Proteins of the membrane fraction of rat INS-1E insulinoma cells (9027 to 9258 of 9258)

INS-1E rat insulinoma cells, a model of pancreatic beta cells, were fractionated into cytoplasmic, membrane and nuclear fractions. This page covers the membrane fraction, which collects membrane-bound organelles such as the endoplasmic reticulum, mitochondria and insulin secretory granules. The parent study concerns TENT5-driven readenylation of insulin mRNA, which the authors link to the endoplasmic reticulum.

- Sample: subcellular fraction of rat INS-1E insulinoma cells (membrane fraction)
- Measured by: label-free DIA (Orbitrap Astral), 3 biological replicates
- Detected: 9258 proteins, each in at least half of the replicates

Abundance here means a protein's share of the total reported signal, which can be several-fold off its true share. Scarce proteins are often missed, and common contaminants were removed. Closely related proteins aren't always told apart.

Gene	Share (ppm)	Found in
Zbtb25	0.12	3/3
Eda	0.12	3/3
Podxl	0.12	2/3
Ska3	0.11	2/3
Nfe2l1	0.11	3/3
Gata3	0.11	3/3
Lrp10	0.11	3/3
Sez6l	0.11	3/3
Mxd4	0.11	2/3
Sstr3	0.11	3/3
Egr1	0.11	3/3
Tm6sf1	0.11	3/3
F3	0.11	2/3
Fancm	0.11	3/3
Csf1	0.11	3/3
Trpc2	0.11	3/3
Ntrk2	0.11	3/3
Crb3	0.1	2/3
Pde8b	0.1	2/3
Coch	0.1	3/3
Cdadc1	0.1	3/3
C5h8orf34	0.1	3/3
Adcy5	0.1	3/3
Atf4	0.1	3/3
Fgfr1	0.099	3/3
Brinp1	0.099	3/3
Fam199x	0.098	2/3
Znf18	0.098	2/3
Klf3	0.098	3/3
Fstl3	0.096	3/3
Kiaa1328	0.096	2/3
Rnf11	0.095	3/3
Ccdc28a	0.093	3/3
Slc2a9	0.092	3/3
Zfp764l1	0.091	2/3
Plxna2	0.09	2/3
Pradc1	0.09	2/3
Fancf	0.09	3/3
Rarg	0.09	3/3
Oas1a	0.089	3/3
Tnks2	0.089	2/3
Cfhr4	0.087	3/3
Dner	0.087	3/3
Ccdc28b	0.086	3/3
Nkd2	0.086	2/3
Josd1	0.085	3/3
Nell2	0.084	3/3
Dcbld2	0.082	3/3
Bcl9l	0.081	2/3
Mob3c	0.081	2/3
Bcdin3d	0.08	2/3
Mdm4	0.08	2/3
C16h19orf44	0.08	2/3
Nrip1	0.079	3/3
Spata13	0.078	2/3
Cldn7	0.078	2/3
Col9a1	0.077	3/3
Nek2	0.076	2/3
Spsb3	0.076	3/3
Cpb2	0.075	3/3
Smad9	0.074	3/3
Zdhhc18	0.074	3/3
Polr3gl	0.074	2/3
Khnyn	0.073	2/3
Pnma8c	0.073	2/3
Bcl11a	0.072	3/3
Rbm38	0.07	2/3
C2cd4a	0.069	3/3
Mras	0.069	3/3
F8	0.069	3/3
LOC134480797	0.068	2/3
Chml	0.067	2/3
Tamalin	0.067	3/3
Bri3	0.066	2/3
Cys1	0.065	3/3
Pax5	0.065	3/3
Enox1	0.064	3/3
Rnf186	0.063	2/3
Spire2	0.062	2/3
Zfp954	0.062	2/3
Lmtk3	0.062	2/3
Tnfaip1	0.062	2/3
Spns2	0.061	3/3
Abcd4	0.061	2/3
LOC108348302	0.06	2/3
Clec11a	0.06	3/3
Gcgr	0.06	2/3
Slitrk2	0.059	3/3
Ppp1r26	0.059	3/3
Kcnc3	0.059	3/3
Lrp3	0.057	3/3
Cdh22	0.057	3/3
Pdgfra	0.056	3/3
Rnf217	0.055	3/3
Vwce	0.055	2/3
Gli2	0.055	2/3
Tnfrsf1a	0.054	2/3
Pttg1	0.053	3/3
Zfp46	0.052	3/3
Cipc	0.052	2/3
Ift43	0.052	3/3
Coa6	0.049	3/3
Mbp	0.049	2/3
Prdm8	0.048	2/3
Pcdhac2	0.048	2/3
RT1-S2	0.047	3/3
Traip	0.047	3/3
Pheta1	0.046	3/3
C19h16orf87	0.046	3/3
Adamts10	0.045	3/3
Adipor2	0.045	2/3
Mgarp	0.045	2/3
Synj2	0.044	3/3
Zdhhc9	0.044	3/3
Dcaf12	0.044	3/3
Tmem178b	0.044	3/3
Rab40b	0.043	3/3
Mbd4	0.042	3/3
Cdc14a	0.042	3/3
Hipk2	0.042	2/3
Cdc14b	0.041	3/3
Ankrd26	0.041	2/3
Tmem198	0.041	2/3
Creg2	0.041	2/3
Zfp839	0.04	2/3
Ankra2	0.04	2/3
Grm2	0.04	2/3
Hnf4g	0.04	3/3
Camk1g	0.039	2/3
Dpp10	0.039	2/3
Mplkip	0.037	3/3
Tmem268	0.037	3/3
Palm3	0.036	3/3
Zxdc	0.035	2/3
Slc25a38	0.035	3/3
Jakmip3	0.035	3/3
Zfand2a	0.035	2/3
Ccdc15	0.034	2/3
Znf394	0.033	2/3
Klf2	0.033	3/3
Rtp1	0.033	3/3
Tp53	0.033	3/3
Pcdhb8	0.032	3/3
Slc9a2	0.031	3/3
Glis2	0.031	3/3
Grm4	0.031	3/3
Ripk4	0.03	2/3
Cckar	0.03	2/3
Npr2	0.03	2/3
Tubb1	0.03	2/3
Slc35f2	0.03	3/3
Slc22a5	0.03	3/3
Ska2	0.029	3/3
Cacng8	0.029	3/3
Mrnip	0.029	3/3
Usf3	0.029	2/3
Rilpl2	0.029	2/3
Per2	0.028	2/3
Fzd9	0.027	2/3
Adcy1	0.027	2/3
Fam43a	0.026	3/3
Pag1	0.026	3/3
Depdc1b	0.026	2/3
Zfp865	0.025	2/3
Ptprm	0.025	2/3
Spidr	0.024	2/3
Slc40a1	0.024	3/3
Unkl	0.024	3/3
Smim29	0.024	2/3
Cdon	0.024	3/3
Gpr155	0.023	3/3
Kcnip3	0.023	2/3
Arl4a	0.023	3/3
Rnf111	0.022	3/3
Elk1	0.022	2/3
C2h3orf80	0.022	2/3
Map3k9	0.022	2/3
Pabpc1l	0.021	2/3
ENSRNOG00000062487	0.021	3/3
Tmc6	0.021	3/3
ENSRNOG00000065440	0.02	2/3
Rmnd5b	0.02	2/3
Flrt3	0.02	3/3
Zfp64	0.02	3/3
Tob2	0.02	2/3
Lypd1	0.019	2/3
Ets2	0.019	3/3
Polh	0.019	3/3
Adgrb3	0.018	2/3
Usp49	0.017	2/3
Zswim5	0.017	3/3
Sbno2	0.016	2/3
Tmem121b	0.015	2/3
Glb1l	0.014	3/3
Rbfox1	0.014	2/3
Ar	0.014	2/3
Fam13c	0.014	3/3
Tbx15	0.014	3/3
Fmn1	0.013	3/3
Zbtb34	0.013	2/3
Tspan5	0.013	2/3
Meis1	0.013	2/3
Rims4	0.013	2/3
Med9	0.013	3/3
Bicdl2	0.013	3/3
Nr4a1	0.013	3/3
Edil3	0.013	2/3
Rfwd3	0.012	2/3
Tirap	0.012	2/3
Trpm4	0.011	3/3
Polr3k	0.011	3/3
Hyls1	0.011	2/3
Ginm1	0.011	2/3
Pou6f1	0.01	2/3
Dusp5	0.01	2/3
Tmem74b	0.0093	2/3
Trim34	0.0091	2/3
Mex3b	0.0087	2/3
Kcnj3	0.0083	3/3
E2f1	0.0075	2/3
Pidd1	0.0074	2/3
Pemt	0.0073	3/3
Pcolce	0.0065	2/3
Slco4c1	0.0064	2/3
Scand1	0.0062	2/3
Cdhr1	0.0057	2/3
Letm2	0.0052	3/3
Capn10	0.0039	2/3
Zfp866	0.0033	2/3
Igfbp1	0.0029	2/3
Ccn3	0.0029	2/3
Samd10	0.0026	2/3